**Protein content of exponentially growing diploid baker's yeast (BY4743) (1 to 229 of 2759)**

The diploid laboratory strain BY4743 of Saccharomyces cerevisiae, carrying a plasmid that restores histidine, leucine and uracil synthesis, was grown to exponential phase in minimal synthetic medium. Whole cells were broken by bead beating, and the protein extract was digested with trypsin. The digest was measured by microflow data-independent (SWATH) mass spectrometry with a short gradient, using a library built from the same yeast material.

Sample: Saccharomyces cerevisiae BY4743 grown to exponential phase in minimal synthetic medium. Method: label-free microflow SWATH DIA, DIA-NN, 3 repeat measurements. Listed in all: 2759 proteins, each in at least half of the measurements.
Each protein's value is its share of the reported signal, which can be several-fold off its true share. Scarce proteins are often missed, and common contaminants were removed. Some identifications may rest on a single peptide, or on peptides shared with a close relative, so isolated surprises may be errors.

Rank	Symbol	Protein	Amount (%)
1	PGK1	Phosphoglycerate kinase	0.98
2	ENO2	Enolase 2	0.85
3	RPS0A/RPS0B	Small ribosomal subunit protein uS2A	0.8
4	EFT1	Elongation factor 2	0.72
5	TEF1	Elongation factor 1-alpha	0.6
6	YEF3	Elongation factor 3A	0.6
7	ACT1	Actin	0.59
8	HSP82/HSC82	ATP-dependent molecular chaperone HSP82	0.57
9	INO1	Inositol-3-phosphate synthase	0.54
10	RPL1B/RPL1A	Large ribosomal subunit protein uL1B	0.53
11	RPL4A/RPL4B	Large ribosomal subunit protein uL4A	0.52
12	AHP1	Peroxiredoxin AHP1	0.52
13	GPM1	Phosphoglycerate mutase 1	0.5
14	MET6	5-methyltetrahydropteroyltriglutamate--homocysteine methyltransferase	0.49
15	PDC1	Pyruvate decarboxylase isozyme 1	0.48
16	RPS24A/RPS24B	Small ribosomal subunit protein eS24A	0.47
17	FPR1	FK506-binding protein 1	0.47
18	TSA1/TSA2	Peroxiredoxin TSA1	0.45
19	MET17	Homocysteine/cysteine synthase	0.45
20	IPP1	Inorganic pyrophosphatase	0.44
21	ENO1/ENO2	Enolase 1	0.43
22	SSA2	Heat shock protein SSA2	0.43
23	RPL12B/RPL12A	Large ribosomal subunit protein uL11B	0.41
24	SSA1	Heat shock protein SSA1	0.4
25	FBA1	Fructose-bisphosphate aldolase	0.4
26	RPS1B/RPS1A	Small ribosomal subunit protein eS1B	0.39
27	CPR1	Peptidyl-prolyl cis-trans isomerase	0.38
28	RPP0	Large ribosomal subunit protein uL10	0.38
29	PSA1	Mannose-1-phosphate guanyltransferase	0.38
30	TDH1	Glyceraldehyde-3-phosphate dehydrogenase 1	0.36
31	RPL23A/RPL23B	Large ribosomal subunit protein uL14A	0.36
32	ILV5	Ketol-acid reductoisomerase, mitochondrial	0.36
33	GND1	6-phosphogluconate dehydrogenase, decarboxylating 1	0.36
34	SAM1/SAM2	S-adenosylmethionine synthase 1	0.36
35	RPS9A/RPS9B	Small ribosomal subunit protein uS4A	0.36
36	TIF1	ATP-dependent RNA helicase eIF4A	0.36
37	BMH1/BMH2	Protein BMH1	0.35
38	RPP2B	Large ribosomal subunit protein P2B	0.35
39	RPS19A/RPS19B	Small ribosomal subunit protein eS19A	0.35
40	ADK1	Adenylate kinase	0.35
41	RPS17A/RPS17B	Small ribosomal subunit protein eS17A	0.35
42	ATP2	ATP synthase subunit beta, mitochondrial	0.34
43	ATP1	ATP synthase subunit alpha, mitochondrial	0.34
44	RPL18A/RPL18B	Large ribosomal subunit protein eL18A	0.34
45	POR1	Non-selective voltage-gated ion channel 1	0.33
46	ADH1	Alcohol dehydrogenase 1	0.33
47	TDH2/TDH3/TDH1	Glyceraldehyde-3-phosphate dehydrogenase 2	0.32
48	RPS8A/RPS8B	Small ribosomal subunit protein eS8A	0.32
49	SHM2	Serine hydroxymethyltransferase, cytosolic	0.32
50	VMA2	V-type proton ATPase subunit B	0.31
51	CDC19	Pyruvate kinase 1	0.31
52	RPL8A/RPL8B	Large ribosomal subunit protein eL8A	0.31
53	SSB2	Ribosome-associated molecular chaperone SSB2	0.3
54	RPL5	Large ribosomal subunit protein uL18	0.3
55	RPL3	Large ribosomal subunit protein uL3	0.3
56	RPL14A/RPL14B	Large ribosomal subunit protein eL14A	0.3
57	LYS9	Saccharopine dehydrogenase [NADP(+), L-glutamate-forming]	0.3
58	TAL1	Transaldolase	0.29
59	RPS13	Small ribosomal subunit protein uS15	0.29
60	LYS20/LYS21	Homocitrate synthase, cytosolic isozyme	0.29
61	SSB1	Ribosome-associated molecular chaperone SSB1	0.29
62	RPS3	Small ribosomal subunit protein uS3	0.29
63	FAS2	Fatty acid synthase subunit alpha	0.29
64	VMA4	V-type proton ATPase subunit E	0.29
65	PGI1	Glucose-6-phosphate isomerase	0.29
66	RPL28	Large ribosomal subunit protein uL15	0.29
67	HSP26	Heat shock protein 26	0.29
68	RPS2	Small ribosomal subunit protein uS5	0.28
69	ASC1	Small ribosomal subunit protein RACK1	0.28
70	VMA1	V-type proton ATPase catalytic subunit A	0.28
71	FAS1	Fatty acid synthase subunit beta	0.28
72	RPL26A/RPL26B	Large ribosomal subunit protein uL24A	0.28
73	RPS20	Small ribosomal subunit protein uS10	0.28
74	RPL27A/RPL27B	Large ribosomal subunit protein eL27A	0.27
75	RPL20B/RPL20A	Large ribosomal subunit protein eL20B	0.27
76	LEU2	3-isopropylmalate dehydrogenase	0.27
77	RPL13B	Large ribosomal subunit protein eL13B	0.26
78	RPL7A/RPL7B	Large ribosomal subunit protein uL30A	0.26
79	RPL16A/RPL16B	Large ribosomal subunit protein uL13A	0.26
80	SSE1	Heat shock protein homolog SSE1	0.26
81	TKL1	Transketolase 1	0.26
82	RPL33A/RPL33B	Large ribosomal subunit protein eL33A	0.26
83	RPS12	Small ribosomal subunit protein eS12	0.26
84	HSP10	10 kDa heat shock protein, mitochondrial	0.25
85	RPS5	Small ribosomal subunit protein uS7	0.25
86	COF1	Cofilin	0.25
87	EFB1	Elongation factor 1-beta	0.25
88	PMA1	Plasma membrane ATPase 1	0.25
89	RPS22A	Small ribosomal subunit protein uS8A	0.25
90	RNR4	Ribonucleoside-diphosphate reductase small chain 2	0.25
91	RPS14B	Small ribosomal subunit protein uS11B	0.24
92	TPI1	Triosephosphate isomerase	0.24
93	RPL32	Large ribosomal subunit protein eL32	0.24
94	HOM2	Aspartate-semialdehyde dehydrogenase	0.23
95	CYS3	Cystathionine gamma-lyase	0.23
96	RPL17A/RPL17B	Large ribosomal subunit protein uL22A	0.23
97	SER3/SER33	D-3-phosphoglycerate dehydrogenase 1	0.23
98	ADE3	C-1-tetrahydrofolate synthase, cytoplasmic	0.23
99	RPL8B	Large ribosomal subunit protein eL8B	0.22
100	ADE17	Bifunctional purine biosynthesis protein ADE17	0.22
101	RPS1A	Small ribosomal subunit protein eS1A	0.22
102	ACO1	Aconitate hydratase, mitochondrial	0.22
103	CDC48	Cell division control protein 48	0.22
104	GPP2/GPP1	Glycerol-1-phosphate phosphohydrolase 2	0.22
105	RPL36B/RPL36A	Large ribosomal subunit protein eL36B	0.22
106	SSA3/SSA1/SSA2/…	Heat shock protein SSA3	0.22
107	GPD1	Glycerol-3-phosphate dehydrogenase [NAD(+)] 1	0.22
108	RPS6A/RPS6B	Small ribosomal subunit protein eS6A	0.22
109	NTF2	Nuclear transport factor 2	0.21
110	RPL15A	Large ribosomal subunit protein eL15A	0.21
111	PIL1	Sphingolipid long chain base-responsive protein PIL1	0.21
112	SAH1	Adenosylhomocysteinase	0.21
113	SEC53	Phosphomannomutase	0.21
114	PRB1	Cerevisin	0.21
115	PET9	ADP,ATP carrier protein 2	0.21
116	RPS11B/RPS11A	Small ribosomal subunit protein uS17B	0.21
117	HHF1	Histone H4	0.21
118	HTA1/HTA2	Histone H2A.1	0.21
119	HSP60	Heat shock protein 60, mitochondrial	0.2
120	TRX1/TRX2	Thioredoxin-1	0.2
121	URA2	Multifunctional protein URA2	0.2
122	HSC82	ATP-dependent molecular chaperone HSC82	0.2
123	ACC1	Acetyl-CoA carboxylase	0.2
124	RTN1	Reticulon-like protein 1	0.2
125	RPP2A	Large ribosomal subunit protein P2A	0.2
126	OLA1	Obg-like ATPase 1	0.19
127	SAM2	S-adenosylmethionine synthase 2	0.19
128	RPS7A	Small ribosomal subunit protein eS7A	0.19
129	PFK1	ATP-dependent 6-phosphofructokinase subunit alpha	0.19
130	GDH1	NADP-specific glutamate dehydrogenase 1	0.19
131	ADE12	Adenylosuccinate synthetase	0.19
132	RPL2A/RPL2B	Large ribosomal subunit protein uL2A	0.19
133	RPL6B	Large ribosomal subunit protein eL6B	0.19
134	LYS12	Homoisocitrate dehydrogenase, mitochondrial	0.19
135	ALD6	Magnesium-activated aldehyde dehydrogenase, cytosolic	0.19
136	ARG1	Argininosuccinate synthase	0.19
137	CYS4	Cystathionine beta-synthase	0.19
138	RPL31A/RPL31B	Large ribosomal subunit protein eL31A	0.18
139	RPL9A/RPL9B	Large ribosomal subunit protein uL6A	0.18
140	SSC1	Import motor subunit, mitochondrial	0.18
141	TEF4	Elongation factor 1-gamma 2	0.18
142	GUS1	Glutamate--tRNA ligase, cytoplasmic	0.18
143	HXK2	Hexokinase-2	0.17
144	SMT3	Ubiquitin-like protein SMT3	0.17
145	TDH3	Glyceraldehyde-3-phosphate dehydrogenase 3	0.17
146	RNR2	Ribonucleoside-diphosphate reductase small chain 1	0.17
147	RPS31	Ubiquitin-ribosomal protein eS31 fusion protein	0.17
148	CPS1	Carboxypeptidase S	0.16
149	GLN1	Glutamine synthetase	0.16
150	RPL10	Large ribosomal subunit protein uL16	0.16
151	HOM6	Homoserine dehydrogenase	0.16
152	GSP1/GSP2	GTP-binding nuclear protein GSP1/CNR1	0.16
153	LSP1	Sphingolipid long chain base-responsive protein LSP1	0.16
154	RPL25	Large ribosomal subunit protein uL23	0.15
155	BGL2	Glucan 1,3-beta-glucosidase	0.15
156	LYS21	Homocitrate synthase, mitochondrial	0.15
157	YNL134C	Uncharacterized protein YNL134C	0.15
158	CDC60	Leucine--tRNA ligase, cytoplasmic	0.15
159	SSZ1	Ribosome-associated complex subunit SSZ1	0.15
160	PDI1	Protein disulfide-isomerase	0.15
161	RPS7B	Small ribosomal subunit protein eS7B	0.15
162	RPL11B/RPL11A	Large ribosomal subunit protein uL5B	0.15
163	HSP104	Heat shock protein 104	0.15
164	DLD3	D-2-hydroxyglutarate--pyruvate transhydrogenase DLD3	0.15
165	LEU1	3-isopropylmalate dehydratase	0.15
166	RPL24A/RPL24B	Large ribosomal subunit protein eL24A	0.15
167	PST2	Protoplast secreted protein 2	0.15
168	ARC1	tRNA-aminoacylation cofactor ARC1	0.14
169	PFK2	ATP-dependent 6-phosphofructokinase subunit beta	0.14
170	ERG10	Acetyl-CoA acetyltransferase	0.14
171	UGP1	UTP--glucose-1-phosphate uridylyltransferase	0.14
172	KRS1	Lysine--tRNA ligase, cytoplasmic	0.14
173	TMA19	Translationally-controlled tumor protein homolog	0.14
174	ARF1/ARF2	ADP-ribosylation factor 1	0.14
175	LAT1	Dihydrolipoyllysine-residue acetyltransferase component of pyruvate dehydrogenase complex, mitochondrial	0.14
176	DPM1	Dolichol-phosphate mannosyltransferase	0.14
177	ARO8	Aromatic/aminoadipate aminotransferase 1	0.14
178	ERG20	Farnesyl pyrophosphate synthase	0.14
179	RPL19A/RPL19B	Large ribosomal subunit protein eL19A	0.14
180	ADE57	Bifunctional purine biosynthetic protein ADE5,7	0.14
181	RPL30	Large ribosomal subunit protein eL30	0.14
182	YGP1	Protein YGP1	0.14
183	KAR2	Endoplasmic reticulum chaperone BiP	0.13
184	RPL6A	Large ribosomal subunit protein eL6A	0.13
185	RPS23B/RPS23A	Small ribosomal subunit protein uS12B	0.13
186	RPL16B	Large ribosomal subunit protein uL13B	0.13
187	YDL124W	NADPH-dependent alpha-keto amide reductase	0.13
188	THR4	Threonine synthase	0.13
189	ILV3	Dihydroxy-acid dehydratase, mitochondrial	0.13
190	GRS1	Glycine--tRNA ligase 1, mitochondrial	0.13
191	RPS18B/RPS18A	Small ribosomal subunit protein uS13B	0.13
192	AAC3/PET9	ADP,ATP carrier protein 3	0.13
193	HIS4	Histidine biosynthesis trifunctional protein	0.13
194	LYS1	Saccharopine dehydrogenase [NAD(+), L-lysine-forming]	0.13
195	RPL21B/RPL21A	Large ribosomal subunit protein eL21B	0.13
196	OYE2	NADPH dehydrogenase 2	0.13
197	PUB1	Nuclear and cytoplasmic polyadenylated RNA-binding protein PUB1	0.12
198	RPL35B/RPL35A	Large ribosomal subunit protein uL29B	0.12
199	DPS1	Aspartate--tRNA ligase, cytoplasmic	0.12
200	RPL34A/RPL34B	Large ribosomal subunit protein eL34A	0.12
201	SUB2	ATP-dependent RNA helicase SUB2	0.12
202	HXK1	Hexokinase-1	0.12
203	GPP1	Glycerol-1-phosphate phosphohydrolase 1	0.12
204	DED81	Asparagine--tRNA ligase, cytoplasmic	0.12
205	PDA1	Pyruvate dehydrogenase E1 component subunit alpha, mitochondrial	0.12
206	TRP5	Tryptophan synthase	0.12
207	DED1	ATP-dependent RNA helicase DED1	0.12
208	HSP12	12 kDa heat shock protein	0.12
209	GVP36	Protein GVP36	0.12
210	RPS4B/RPS4A	Small ribosomal subunit protein eS4B	0.12
211	ALA1	Alanine--tRNA ligase, mitochondrial	0.12
212	DUG1	Cys-Gly metallodipeptidase DUG1	0.12
213	RPS26A/RPS26B	Small ribosomal subunit protein eS26A	0.12
214	CAM1	Elongation factor 1-gamma 1	0.12
215	RPS10A/RPS10B	Small ribosomal subunit protein eS10A	0.12
216	YMR226C	NADP-dependent 3-hydroxy acid dehydrogenase	0.12
217	PRO3	Pyrroline-5-carboxylate reductase	0.12
218	PEP4	Saccharopepsin	0.12
219	SAR1	Small COPII coat GTPase SAR1	0.12
220	RPS27B/RPS27A	Small ribosomal subunit protein eS27B	0.12
221	ILV2	Acetolactate synthase catalytic subunit, mitochondrial	0.12
222	WTM1	Transcriptional modulator WTM1	0.12
223	CMD1	Calmodulin	0.12
224	YLR179C	Uncharacterized protein YLR179C	0.12
225	GLY1	Low specificity L-threonine aldolase	0.12
226	YDR341C	Arginine--tRNA ligase, cytoplasmic	0.11
227	PBI2	Protease B inhibitor 2	0.11
228	TY1A-DR1/TY1B-DR5/TY1A-DR6/…	Transposon Ty1-DR1 Gag polyprotein	0.11
229	EGD2	Nascent polypeptide-associated complex subunit alpha	0.11

Glycolytic and fermentative enzymes such as phosphoglycerate kinase, enolase, phosphoglycerate mutase, aldolase, GAPDH, pyruvate decarboxylase and alcohol dehydrogenase rank highest, together with translation elongation factors and ribosomal proteins. This is the profile of yeast growing fast on glucose. Enzymes that make amino acids and methyl donors (MET6, MET17, SAM1/SAM2, ILV5, SHM2) are also prominent, consistent with growth in a medium that supplies few amino acids.